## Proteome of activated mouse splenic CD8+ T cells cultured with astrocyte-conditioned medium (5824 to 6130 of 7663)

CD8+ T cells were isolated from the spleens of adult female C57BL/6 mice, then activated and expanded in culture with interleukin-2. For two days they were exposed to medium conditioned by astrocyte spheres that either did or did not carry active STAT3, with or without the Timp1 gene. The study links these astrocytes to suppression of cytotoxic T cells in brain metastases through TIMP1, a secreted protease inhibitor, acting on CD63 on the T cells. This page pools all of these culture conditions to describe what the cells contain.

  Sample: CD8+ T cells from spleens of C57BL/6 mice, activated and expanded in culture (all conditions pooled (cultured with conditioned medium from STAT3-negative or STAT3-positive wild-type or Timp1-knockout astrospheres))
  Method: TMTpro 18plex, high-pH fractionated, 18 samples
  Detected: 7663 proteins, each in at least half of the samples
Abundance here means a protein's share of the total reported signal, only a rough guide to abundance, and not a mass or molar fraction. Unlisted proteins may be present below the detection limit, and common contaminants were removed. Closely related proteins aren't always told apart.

| Rank | Symbol | Protein id | Protein name | Share (ppm) |
| --- | --- | --- | --- | --- |
| 5824 | Slc35a3 | Q8R1T4 | UDP-N-acetylglucosamine transporter | 22 |
| 5825 | Msh3 | P13705 | DNA mismatch repair protein Msh3 | 22 |
| 5826 | Abhd14b | Q8VCR7 | Putative protein-lysine deacylase ABHD14B | 22 |
| 5827 | Mrpl51 | Q9CPY1 | Large ribosomal subunit protein mL51 | 22 |
| 5828 | Ddah1 | Q9CWS0 | N(G),N(G)-dimethylarginine dimethylaminohydrolase 1 | 22 |
| 5829 | Sft2d3 | Q9CSV6 | Vesicle transport protein SFT2C | 21 |
| 5830 | Fbrs | Q8R089 | Probable fibrosin-1 | 21 |
| 5831 | Tmem38b | Q9DAV9 | Trimeric intracellular cation channel type B | 21 |
| 5832 | Rnpc3 | Q3UZ01 | RNA-binding region-containing protein 3 | 21 |
| 5833 | Cdca5 | Q9CPY3 | Sororin | 21 |
| 5834 | Coq7 | P97478 | NADPH-dependent 3-demethoxyubiquinone 3-hydroxylase, mitochondrial | 21 |
| 5835 | Rab2b | P59279 | Ras-related protein Rab-2B | 21 |
| 5836 | Eny2 | Q9JIX0 | Transcription and mRNA export factor ENY2 | 21 |
| 5837 | Icam2 | P35330 | Intercellular adhesion molecule 2 | 21 |
| 5838 | Fam169b | Q8CHT6 | Protein FAM169B | 21 |
| 5839 | Mogat1 | Q91ZV4 | 2-acylglycerol O-acyltransferase 1 | 21 |
| 5840 | Usp37 | Q8C0R0 | Ubiquitin carboxyl-terminal hydrolase 37 | 21 |
| 5841 | Usp11 | Q99K46 | Ubiquitin carboxyl-terminal hydrolase 11 | 21 |
| 5842 | Bcl2l13 | P59017 | Bcl-2-like protein 13 | 21 |
| 5843 | Fdx2 | Q9CPW2 | Ferredoxin-2, mitochondrial | 21 |
| 5844 | Ttc7b | E9Q6P5 | Tetratricopeptide repeat protein 7B | 21 |
| 5845 | Ap5z1 | Q3U829 | AP-5 complex subunit zeta-1 | 21 |
| 5846 | Lrsam1 | Q80ZI6 | E3 ubiquitin-protein ligase LRSAM1 | 21 |
| 5847 | Lsm7 | Q9CQQ8 | U6 snRNA-associated Sm-like protein LSm7 | 21 |
| 5848 | Thtpa | Q8JZL3 | Thiamine-triphosphatase | 21 |
| 5849 | Gga3 | Q8BMI3 | ADP-ribosylation factor-binding protein GGA3 | 21 |
| 5850 | Osbpl7 | A2A716 | Oxysterol-binding protein | 21 |
| 5851 | Nfkbib | Q60778 | NF-kappa-B inhibitor beta | 21 |
| 5852 | Dstyk | Q6XUX1 | Dual serine/threonine and tyrosine protein kinase | 21 |
| 5853 | Robo1 | O89026 | Roundabout homolog 1 | 21 |
| 5854 | Elp5 | Q99L85 | Elongator complex protein 5 | 21 |
| 5855 | Mfsd1 | Q9DC37 | Lysosomal dipeptide transporter MFSD1 | 21 |
| 5856 | Fgl2 | P12804 | Fibroleukin | 21 |
| 5857 | Acot11 | Q8VHQ9 | Acyl-coenzyme A thioesterase 11 | 21 |
| 5858 | Mef2d | Q63943 | Myocyte-specific enhancer factor 2D | 21 |
| 5859 | Mrps24 | Q9CQV5 | Small ribosomal subunit protein uS3m | 21 |
| 5860 | Atg4b | Q8BGE6 | Cysteine protease ATG4B | 21 |
| 5861 | Scyl3 | Q9DBQ7 | Protein-associating with the carboxyl-terminal domain of ezrin | 21 |
| 5862 | Smad5/Smad1 | P97454 | Mothers against decapentaplegic homolog 5 | 21 |
| 5863 | Vmp1 | Q99KU0 | Vacuole membrane protein 1 | 21 |
| 5864 | Tesl1 | B1AXB9 | Testin | 21 |
| 5865 | Nat9 | Q3UG98 | Alpha/beta-tubulin-N-acetyltransferase 9 | 21 |
| 5866 | Nabp1 | Q8BGW5 | SOSS complex subunit B2 | 21 |
| 5867 | Entpd7 | Q3TCT4 | Ectonucleoside triphosphate diphosphohydrolase 7 | 21 |
| 5868 | Swi5 | Q8K3D3 | DNA repair protein SWI5 homolog | 21 |
| 5869 | Glrx2 | Q923X4 | Glutaredoxin-2, mitochondrial | 21 |
| 5870 | Klf13 | Q9JJZ6 | Krueppel-like factor 13 | 21 |
| 5871 | Tp53bp2 | Q8CG79 | Apoptosis-stimulating of p53 protein 2 | 21 |
| 5872 | Tmcc2 | Q80W04 | Transmembrane and coiled-coil domains protein 2 | 21 |
| 5873 | Znf574 | Q8BY46 | Zinc finger protein 574 | 21 |
| 5874 | Fam53b | Q8BGR5 | Protein FAM53B | 21 |
| 5875 | Lpin2 | Q99PI5 | Phosphatidate phosphatase LPIN2 | 21 |
| 5876 | Donson | Q9QXP4 | Protein downstream neighbor of Son | 21 |
| 5877 | Gpam | Q61586 | Glycerol-3-phosphate acyltransferase 1, mitochondrial | 21 |
| 5878 | Zfp266 | E9Q2S7 | Zinc finger protein 266 | 21 |
| 5879 | Arrdc1 | Q99KN1 | Arrestin domain-containing protein 1 | 21 |
| 5880 | Sclt1 | G5E861 | Sodium channel and clathrin linker 1 | 21 |
| 5881 | Mycbp | Q9EQS3 | c-Myc-binding protein | 21 |
| 5882 | Tax1bp3 | Q9DBG9 | Tax1-binding protein 3 | 21 |
| 5883 | Rrn3 | B2RS91 | RNA polymerase I-specific transcription initiation factor RRN3 | 21 |
| 5884 | Kcnk5 | Q9JK62 | Potassium channel TASK2 | 21 |
| 5885 | Pfn2 | Q9JJV2 | Profilin-2 | 21 |
| 5886 | Eif1 | P48024 | Eukaryotic translation initiation factor 1 | 21 |
| 5887 | Itpkb | B2RXC2 | Kinase | 21 |
| 5888 | Pianp | Q6P1B3 | PILR alpha-associated neural protein | 21 |
| 5889 | Cyb5b | Q9CQX2 | Cytochrome b5 type B | 21 |
| 5890 | Adcy7 | P51829 | Adenylate cyclase type 7 | 21 |
| 5891 | Unkl | Q5FWH2 | Putative E3 ubiquitin-protein ligase UNKL | 21 |
| 5892 | Cops8 | Q8VBV7 | COP9 signalosome complex subunit 8 | 21 |
| 5893 | S1pr4 | Q9Z0L1 | Sphingosine 1-phosphate receptor 4 | 21 |
| 5894 | Coa5 | Q99M07 | Cytochrome c oxidase assembly factor 5 | 21 |
| 5895 | Slx4 | Q6P1D7 | Structure-specific endonuclease subunit SLX4 | 21 |
| 5896 | Lrrc8d | Q8BGR2 | Volume-regulated anion channel subunit LRRC8D | 21 |
| 5897 | Q91WE4 | Q91WE4 | UPF0729 protein C18orf32 homolog | 21 |
| 5898 | Znrd2 | P56873 | Protein ZNRD2 | 21 |
| 5899 | Lin54 | Q571G4 | Protein lin-54 homolog | 21 |
| 5900 | Cmtm5 | Q9D6G9 | CKLF-like MARVEL transmembrane domain-containing protein 5 | 21 |
| 5901 | Kat2b | Q9JHD1 | Histone acetyltransferase KAT2B | 21 |
| 5902 | Stx16 | Q8BVI5 | Syntaxin-16 | 21 |
| 5903 | Dclk1 | Q9JLM8 | Serine/threonine-protein kinase DCLK1 | 21 |
| 5904 | Trim30a | P15533 | Tripartite motif-containing protein 30A | 21 |
| 5905 | Lztr1 | Q9CQ33 | Leucine-zipper-like transcriptional regulator 1 | 21 |
| 5906 | Jtb | O88824 | Protein JTB | 21 |
| 5907 | Qtrt2 | B8ZXI1 | Queuine tRNA-ribosyltransferase accessory subunit 2 | 21 |
| 5908 | Slc25a36 | Q922G0 | Solute carrier family 25 member 36 | 20 |
| 5909 | Brd9 | Q3UQU0 | Bromodomain-containing protein 9 | 20 |
| 5910 | Tmsb15b1 | A2AF33 | Thymosin beta | 20 |
| 5911 | Ireb2 | Q811J3 | Iron-responsive element-binding protein 2 | 20 |
| 5912 | Lrp10 | Q7TQH7 | Low-density lipoprotein receptor-related protein 10 | 20 |
| 5913 | Pacs2 | Q3V3Q7 | Phosphofurin acidic cluster sorting protein 2 | 20 |
| 5914 | Kdm4b | Q91VY5 | Lysine-specific demethylase 4B | 20 |
| 5915 | Polr2f | P61219 | DNA-directed RNA polymerases I, II, and III subunit RPABC2 | 20 |
| 5916 | Fbxl6 | Q9QXW0 | F-box/LRR-repeat protein 6 | 20 |
| 5917 | Polr2l | P62876 | DNA-directed RNA polymerases I, II, and III subunit RPABC5 | 20 |
| 5918 | Patz1 | Q5NBY9 | POZ (BTB) and AT hook-containing zinc finger 1 | 20 |
| 5919 | Fabp7 | P51880 | Fatty acid-binding protein, brain | 20 |
| 5920 | Skap2 | Q3UND0 | Src kinase-associated phosphoprotein 2 | 20 |
| 5921 | Eri3 | Q8C460 | ERI1 exoribonuclease 3 | 20 |
| 5922 | Ralgapa2 | A3KGS3 | Ral GTPase-activating protein subunit alpha-2 | 20 |
| 5923 | Tmem33 | Q9CR67 | Transmembrane protein 33 | 20 |
| 5924 | Rab3d | P35276 | Ras-related protein Rab-3D | 20 |
| 5925 | Psmg3 | Q9CZH3 | Proteasome assembly chaperone 3 | 20 |
| 5926 | Cyp2d22 | Q9JKY7 | Cytochrome P450 | 20 |
| 5927 | Pex7 | P97865 | Peroxisomal targeting signal 2 receptor | 20 |
| 5928 | Nek1 | P51954 | Serine/threonine-protein kinase Nek1 | 20 |
| 5929 | Hook2 | Q7TMK6 | Protein Hook homolog 2 | 20 |
| 5930 | Lrrc14 | Q8VC16 | Leucine-rich repeat-containing protein 14 | 20 |
| 5931 | Gigyf1 | Q99MR1 | GRB10-interacting GYF protein 1 | 20 |
| 5932 | Tank | P70347 | TRAF family member-associated NF-kappa-B activator | 20 |
| 5933 | Pld1 | Q9Z280 | Phospholipase D1 | 20 |
| 5934 | Bard1 | O70445 | BRCA1-associated RING domain protein 1 | 20 |
| 5935 | Cbll1 | Q9JIY2 | E3 ubiquitin-protein ligase Hakai | 20 |
| 5936 | Pdzd11 | Q9CZG9 | PDZ domain-containing protein 11 | 20 |
| 5937 | Szrd1 | Q6NXN1 | SUZ RNA-binding domain-containing | 20 |
| 5938 | Dennd1a | Q8K382 | DENN domain-containing protein 1A | 20 |
| 5939 | Rab13 | Q9DD03 | Ras-related protein Rab-13 | 20 |
| 5940 | Mga | A2AWL7 | MAX gene-associated protein | 20 |
| 5941 | Sap30 | O88574 | Histone deacetylase complex subunit SAP30 | 20 |
| 5942 | Dus4l | Q32M08 | tRNA-dihydrouridine(20a/20b) synthase [NAD(P)+]-like | 20 |
| 5943 | Stom | P54116 | Stomatin | 20 |
| 5944 | Med22 | Q62276 | Mediator of RNA polymerase II transcription subunit 22 | 20 |
| 5945 | Ncoa6 | Q9JL19 | Nuclear receptor coactivator 6 | 20 |
| 5946 | Slc9a1 | Q61165 | Sodium/hydrogen exchanger 1 | 20 |
| 5947 | Taf7 | Q9R1C0 | Transcription initiation factor TFIID subunit 7 | 20 |
| 5948 | Pggt1b | Q8BUY9 | Geranylgeranyl transferase type-1 subunit beta | 20 |
| 5949 | Ifrd2 | Q9D8U0 | Interferon-related developmental regulator 2 | 20 |
| 5950 | Fmnl3 | Q6ZPF4 | Formin-like protein 3 | 20 |
| 5951 | Phyhd1 | Q9DB26 | Phytanoyl-CoA dioxygenase domain-containing protein 1 | 20 |
| 5952 | Usp1 | Q8BJQ2 | Ubiquitin carboxyl-terminal hydrolase 1 | 20 |
| 5953 | Q91WD4 | Q91WD4 | UPF0415 protein C7orf25 homolog | 20 |
| 5954 | Cavin1 | O54724 | Caveolae-associated protein 1 | 20 |
| 5955 | Dnajb2 | Q9QYI5 | DnaJ homolog subfamily B member 2 | 20 |
| 5956 | Adarb1 | Q91ZS8 | Double-stranded RNA-specific editase 1 | 20 |
| 5957 | Arnt | P53762 | Aryl hydrocarbon receptor nuclear translocator | 20 |
| 5958 | Rfx7 | F8VPJ6 | DNA-binding protein RFX7 | 20 |
| 5959 | Ptpn21 | Q62136 | Tyrosine-protein phosphatase non-receptor type 21 | 20 |
| 5960 | Rilpl1 | Q9JJC6 | RILP-like protein 1 | 20 |
| 5961 | Rwdd4 | Q9CPR1 | RWD domain-containing protein 4 | 20 |
| 5962 | Ndufaf3 | Q9JKL4 | NADH dehydrogenase [ubiquinone] 1 alpha subcomplex assembly factor 3 | 20 |
| 5963 | Micall1 | Q8BGT6 | MICAL-like protein 1 | 20 |
| 5964 | Lamtor1 | Q9CQ22 | Ragulator complex protein LAMTOR1 | 20 |
| 5965 | Mgme1 | Q9CXC3 | Mitochondrial genome maintenance exonuclease 1 | 20 |
| 5966 | Arhgap21 | Q6DFV3 | Rho GTPase-activating protein 21 | 20 |
| 5967 | Kif3c | O35066 | Kinesin-like protein KIF3C | 20 |
| 5968 | Ppp1cb | P62141 | Serine/threonine-protein phosphatase PP1-beta catalytic subunit | 20 |
| 5969 | Nectin2 | P32507 | Nectin-2 | 20 |
| 5970 | Rfx5 | Q9JL61 | DNA-binding protein Rfx5 | 20 |
| 5971 | Gpsm3 | Q3U1Z5 | G-protein-signaling modulator 3 | 20 |
| 5972 | Mboat7 | Q8CHK3 | Membrane-bound acylglycerophosphatidylinositol O-acyltransferase MBOAT7 | 20 |
| 5973 | Mtfp1 | Q9CRB8 | Mitochondrial fission process protein 1 | 20 |
| 5974 | Kidins220 | E9Q9B7 | Kinase D-interacting substrate of 220 kDa | 20 |
| 5975 | Rnf135 | Q9CWS1 | E3 ubiquitin-protein ligase RNF135 | 19 |
| 5976 | Tmem135 | Q9CYV5 | Transmembrane protein 135 | 19 |
| 5977 | Mlana | Q2TA50 | Melan-A | 19 |
| 5978 | Taf12 | Q8VE65 | Transcription initiation factor TFIID subunit 12 | 19 |
| 5979 | Glmp | Q9JHJ3 | Glycosylated lysosomal membrane protein | 19 |
| 5980 | Gamt | O35969 | Guanidinoacetate N-methyltransferase | 19 |
| 5981 | Rhob | P62746 | Rho-related GTP-binding protein RhoB | 19 |
| 5982 | Pter | Q60866 | N-acetyltaurine hydrolase | 19 |
| 5983 | Hjurp | Q6PG16 | Holliday junction recognition protein | 19 |
| 5984 | Ezh1 | P70351 | Histone-lysine N-methyltransferase EZH1 | 19 |
| 5985 | Sphk1 | Q8CI15 | Sphingosine kinase 1 | 19 |
| 5986 | Mid1ip1 | Q9CQ20 | Mid1-interacting protein 1 | 19 |
| 5987 | Msi1 | Q61474 | RNA-binding protein Musashi homolog 1 | 19 |
| 5988 | Ccnt2 | Q7TQK0 | Cyclin-T2 | 19 |
| 5989 | Vangl1 | Q80Z96 | Vang-like protein 1 | 19 |
| 5990 | Kif24 | Q6NWW5 | Kinesin-like protein KIF24 | 19 |
| 5991 | Txk | P42682 | Tyrosine-protein kinase TXK | 19 |
| 5992 | Kcmf1 | Q80UY2 | E3 ubiquitin-protein ligase KCMF1 | 19 |
| 5993 | Homer3 | Q99JP6 | Homer protein homolog 3 | 19 |
| 5994 | Slc20a1 | Q61609 | Sodium-dependent phosphate transporter 1 | 19 |
| 5995 | Cd37 | Q61470 | Leukocyte antigen CD37 | 19 |
| 5996 | Fam117b | Q3U3E2 | Protein FAM117B | 19 |
| 5997 | Klhl26 | Q8BGY4 | Kelch-like protein 26 | 19 |
| 5998 | Yeats2 | Q3TUF7 | YEATS domain-containing protein 2 | 19 |
| 5999 | H2-Eb1 | P04230 | H-2 class II histocompatibility antigen, E-B beta chain | 19 |
| 6000 | Spata13 | Q5DU57 | Spermatogenesis-associated protein 13 | 19 |
| 6001 | Dhx40 | Q6PE54 | Probable ATP-dependent RNA helicase DHX40 | 19 |
| 6002 | Bloc1s2 | Q9CWG9 | Biogenesis of lysosome-related organelles complex 1 subunit 2 | 19 |
| 6003 | Trnau1ap | Q80VC6 | tRNA selenocysteine 1-associated protein 1 | 19 |
| 6004 | Stx11 | Q9D3G5 | Syntaxin-11 | 19 |
| 6005 | Fra10ac1 | Q8BP78 | Protein FRA10AC1 homolog | 19 |
| 6006 | Szt2 | A2A9C3 | KICSTOR complex protein SZT2 | 19 |
| 6007 | Tns3 | Q5SSZ5 | Tensin-3 | 19 |
| 6008 | Ska1 | Q9CPV1 | SKA complex subunit 1 | 19 |
| 6009 | Slc7a1 | Q09143 | High affinity cationic amino acid transporter 1 | 19 |
| 6010 | Rad54b | Q6PFE3 | DNA repair and recombination protein RAD54B | 19 |
| 6011 | Mpc1 | P63030 | Mitochondrial pyruvate carrier 1 | 19 |
| 6012 | C2cd2 | E9Q3C1 | C2 domain-containing protein 2 | 19 |
| 6013 | Rasa4 | Q6PFQ7 | Ras GTPase-activating protein 4 | 19 |
| 6014 | Sp3 | O70494 | Transcription factor Sp3 | 19 |
| 6015 | Sh3pxd2a | O89032 | SH3 and PX domain-containing protein 2A | 19 |
| 6016 | Sh2b1 | Q91ZM2 | SH2B adapter protein 1 | 19 |
| 6017 | Stk35/Pdik1l | Q80ZW0 | Serine/threonine-protein kinase 35 | 19 |
| 6018 | Exosc9 | Q9JHI7 | Exosome complex component RRP45 | 19 |
| 6019 | Pgpep1 | Q9ESW8 | Pyroglutamyl-peptidase 1 | 19 |
| 6020 | Commd1 | Q8K4M5 | COMM domain-containing protein 1 | 19 |
| 6021 | Dpcd | Q8BPA8 | Protein DPCD | 19 |
| 6022 | Znrf2 | Q71FD5 | E3 ubiquitin-protein ligase ZNRF2 | 19 |
| 6023 | Zfand5 | O88878 | AN1-type zinc finger protein 5 | 19 |
| 6024 | Pole4 | Q9CQ36 | DNA polymerase epsilon subunit 4 | 19 |
| 6025 | Trim24 | Q64127 | Transcription intermediary factor 1-alpha | 19 |
| 6026 | Tmt1a | Q8C6B0 | Methyltransferase like 7A1 | 19 |
| 6027 | Oxr1 | Q4KMM3 | Oxidation resistance protein 1 | 19 |
| 6028 | Jakmip1 | Q8BVL9 | Janus kinase and microtubule-interacting protein 1 | 19 |
| 6029 | Cox6a1 | P43024 | Cytochrome c oxidase subunit 6A1, mitochondrial | 19 |
| 6030 | Q99KU6 | Q99KU6 | Bombesin receptor-activated protein C6orf89 homolog | 19 |
| 6031 | Tmem68 | Q9D850 | DGAT1/2-independent enzyme synthesizing storage lipids | 19 |
| 6032 | Clcn6 | O35454 | H(+)/Cl(-) exchange transporter 6 | 19 |
| 6033 | Adissp | Q9D1K7 | Adipose-secreted signaling protein | 19 |
| 6034 | Rmnd5a | Q80YQ8 | E3 ubiquitin-protein ligase RMND5A | 19 |
| 6035 | Acy3 | Q91XE4 | N-acyl-aromatic-L-amino acid amidohydrolase (carboxylate-forming) | 19 |
| 6036 | Sufu | Q9Z0P7 | Suppressor of fused homolog | 19 |
| 6037 | Jade2 | Q6ZQF7 | E3 ubiquitin-protein ligase Jade-2 | 19 |
| 6038 | Zhx1 | P70121 | Zinc fingers and homeoboxes protein 1 | 19 |
| 6039 | Ccdc69 | Q3TCJ8 | Coiled-coil domain-containing protein 69 | 19 |
| 6040 | H2-Ab1 | P01921 | H-2 class II histocompatibility antigen, A-D beta chain | 19 |
| 6041 | Ccdc61 | Q3UJV1 | Centrosomal protein CCDC61 | 19 |
| 6042 | Stard5 | Q9EPQ7 | StAR-related lipid transfer protein 5 | 19 |
| 6043 | Sfmbt1 | Q9JMD1 | Scm-like with four MBT domains protein 1 | 19 |
| 6044 | Rab3ip | Q68EF0 | Rab-3A-interacting protein | 19 |
| 6045 | Srxn1 | Q9D975 | Sulfiredoxin-1 | 19 |
| 6046 | Pbx1 | P41778 | Pre-B-cell leukemia transcription factor 1 | 19 |
| 6047 | Ptdss2 | Q9Z1X2 | Phosphatidylserine synthase 2 | 19 |
| 6048 | Cmtm6 | Q9CZ69 | CKLF-like MARVEL transmembrane domain-containing protein 6 | 19 |
| 6049 | Q9CR55 | Q9CR55 | UPF0547 protein C16orf87 homolog | 19 |
| 6050 | Rgs10 | Q9CQE5 | Regulator of G-protein signaling 10 | 19 |
| 6051 | Zbtb1 | Q91VL9 | Zinc finger and BTB domain-containing protein 1 | 19 |
| 6052 | Dock3 | Q8CIQ7 | Dedicator of cytokinesis protein 3 | 19 |
| 6053 | Kansl2 | Q8BQR4 | KAT8 regulatory NSL complex subunit 2 | 19 |
| 6054 | G2e3 | Q5RJY2 | G2/M phase-specific E3 ubiquitin-protein ligase | 18 |
| 6055 | Pias1 | O88907 | E3 SUMO-protein ligase PIAS1 | 18 |
| 6056 | Xpo6 | Q924Z6 | Exportin-6 | 18 |
| 6057 | Cyp4f16 | Q99N17 | Cytochrome P450 CYP4F16 | 18 |
| 6058 | Sec61a2 | Q9JLR1 | Protein transport protein Sec61 subunit alpha isoform 2 | 18 |
| 6059 | Tdp2 | Q9JJX7 | Tyrosyl-DNA phosphodiesterase 2 | 18 |
| 6060 | Eme1 | Q8BJW7 | Structure-specific endonuclease subunit EME1 | 18 |
| 6061 | Klhl42 | Q8BFQ9 | Kelch-like protein 42 | 18 |
| 6062 | Echdc3 | Q9D7J9 | Enoyl-CoA hydratase domain-containing protein 3, mitochondrial | 18 |
| 6063 | Agpat1 | O35083 | 1-acyl-sn-glycerol-3-phosphate acyltransferase alpha | 18 |
| 6064 | Tbc1d24 | Q3UUG6 | TBC1 domain family member 24 | 18 |
| 6065 | Abhd18 | Q8C1A9 | Protein ABHD18 | 18 |
| 6066 | Fem1aa | Q9Z2G1 | Protein fem-1 homolog A-A | 18 |
| 6067 | Haao | Q78JT3 | 3-hydroxyanthranilate 3,4-dioxygenase | 18 |
| 6068 | Arf5 | P84084 | ADP-ribosylation factor 5 | 18 |
| 6069 | Tmed1 | Q3V009 | Transmembrane emp24 domain-containing protein 1 | 18 |
| 6070 | Wasf1 | Q8R5H6 | Actin-binding protein WASF1 | 18 |
| 6071 | Slc35b1 | P97858 | Solute carrier family 35 member B1 | 18 |
| 6072 | Nudt16 | Q6P3D0 | U8 snoRNA-decapping enzyme | 18 |
| 6073 | Mtfr1 | Q99MB2 | Mitochondrial fission regulator 1 | 18 |
| 6074 | Arl4c | P61208 | ADP-ribosylation factor-like protein 4C | 18 |
| 6075 | Cask | O70589 | Peripheral plasma membrane protein CASK | 18 |
| 6076 | Ripor2 | Q80U16 | Rho family-interacting cell polarization regulator 2 | 18 |
| 6077 | Naf1 | Q3UMQ8 | H/ACA ribonucleoprotein complex non-core subunit NAF1 | 18 |
| 6078 | Tfcp2 | Q9ERA0 | Alpha-globin transcription factor CP2 | 18 |
| 6079 | Mettl23 | A2AA28 | Histone-arginine methyltransferase METTL23 | 18 |
| 6080 | Nckap5l | Q6GQX2 | Nck-associated protein 5-like | 18 |
| 6081 | Rlf | A2A7F4 | Rearranged L-myc fusion sequence | 18 |
| 6082 | Abhd4 | Q8VD66 | (Lyso)-N-acylphosphatidylethanolamine lipase | 18 |
| 6083 | Ndfip2 | Q91ZP6 | NEDD4 family-interacting protein 2 | 18 |
| 6084 | Ctdsp1 | P58466 | Carboxy-terminal domain RNA polymerase II polypeptide A small phosphatase 1 | 18 |
| 6085 | Ei24 | Q61070 | Etoposide-induced protein 2.4 | 18 |
| 6086 | Naaa | Q9D7V9 | N-acylethanolamine-hydrolyzing acid amidase | 18 |
| 6087 | Ttc28 | Q80XJ3 | Tetratricopeptide repeat protein 28 | 18 |
| 6088 | P2ry14 | Q9ESG6 | P2Y purinoceptor 14 | 18 |
| 6089 | Rhbdf2 | Q80WQ6 | Inactive rhomboid protein 2 | 18 |
| 6090 | Pomt2 | Q8BGQ4 | Protein O-mannosyl-transferase 2 | 18 |
| 6091 | Tnfrsf1b | P25119 | Tumor necrosis factor receptor superfamily member 1B | 18 |
| 6092 | Gas7 | Q60780 | Growth arrest-specific protein 7 | 18 |
| 6093 | Oscp1 | Q8BHW2 | Protein OSCP1 | 18 |
| 6094 | Cdc20 | Q9JJ66 | Cell division cycle protein 20 homolog | 18 |
| 6095 | Frmd4a | Q8BIE6 | FERM domain-containing protein 4A | 18 |
| 6096 | App | P12023 | Amyloid-beta precursor protein | 18 |
| 6097 | Rufy2 | Q8R4C2 | RUN and FYVE domain-containing protein 2 | 18 |
| 6098 | Sbf2 | E9PXF8 | Myotubularin-related protein 13 | 18 |
| 6099 | Kdm4c | Q8VCD7 | Lysine-specific demethylase 4C | 18 |
| 6100 | Trim41 | Q5NCC3 | E3 ubiquitin-protein ligase TRIM41 | 18 |
| 6101 | Zfp644 | E9QA22 | Zinc finger protein 644 | 18 |
| 6102 | Gtf2a2/Ankrd11 | Q80ZM7 | Transcription initiation factor IIA subunit 2 | 18 |
| 6103 | Timm8b | P62077 | Mitochondrial import inner membrane translocase subunit Tim8 B | 18 |
| 6104 | Eef1akmt4/Eef1akmt4-Ece2 | P0DPE0 | EEF1A lysine methyltransferase 4 | 18 |
| 6105 | Mvb12b | Q6KAU4 | Multivesicular body subunit 12B | 18 |
| 6106 | Cnot7 | Q60809 | CCR4-NOT transcription complex subunit 7 | 18 |
| 6107 | Ing4 | Q8C0D7 | Inhibitor of growth protein 4 | 18 |
| 6108 | Exosc1 | Q9DAA6 | Exosome complex component CSL4 | 18 |
| 6109 | Cdca7 | Q9D0M2 | Cell division cycle-associated protein 7 | 18 |
| 6110 | Dclk2 | Q6PGN3 | Serine/threonine-protein kinase DCLK2 | 18 |
| 6111 | Tpd52l1 | O54818 | Tumor protein D53 | 18 |
| 6112 | Bend3 | Q6PAL0 | BEN domain-containing protein 3 | 18 |
| 6113 | Pias4 | Q9JM05 | E3 SUMO-protein ligase PIAS4 | 18 |
| 6114 | Nrm | Q8VC65 | Nurim | 18 |
| 6115 | Akt1s1 | Q9D1F4 | Proline-rich AKT1 substrate 1 | 18 |
| 6116 | Ikzf5 | Q8BU00 | Zinc finger protein Pegasus | 18 |
| 6117 | Tnfaip8 | Q921Z5 | Tumor necrosis factor alpha-induced protein 8 | 18 |
| 6118 | Cacfd1 | Q8BG21 | Calcium channel flower homolog | 18 |
| 6119 | Sub1 | P11031 | Activated RNA polymerase II transcriptional coactivator p15 | 18 |
| 6120 | Evi5 | P97366 | Ecotropic viral integration site 5 protein | 18 |
| 6121 | Arap2 | Q8BZ05 | Arf-GAP with Rho-GAP domain, ANK repeat and PH domain-containing protein 2 | 18 |
| 6122 | Ern1 | Q9EQY0 | Serine/threonine-protein kinase/endoribonuclease IRE1 | 18 |
| 6123 | Mthfr | Q9WU20 | Methylenetetrahydrofolate reductase (NADPH) | 18 |
| 6124 | N4bp2l2 | Q8JZS6 | NEDD4-binding protein 2-like 2 | 18 |
| 6125 | Apol9b | Q8C7I4 | Apolipoprotein L 9b | 18 |
| 6126 | Plcb2 | A3KGF7 | 1-phosphatidylinositol 4,5-bisphosphate phosphodiesterase beta-2 | 18 |
| 6127 | Fbh1 | Q8K2I9 | F-box DNA helicase 1 | 18 |
| 6128 | Pbx2 | O35984 | Pre-B-cell leukemia transcription factor 2 | 17 |
| 6129 | Cfap418 | Q3UJP5 | Cilia- and flagella-associated protein 418 | 17 |
| 6130 | Fundc1 | Q9DB70 | FUN14 domain-containing protein 1 | 17 |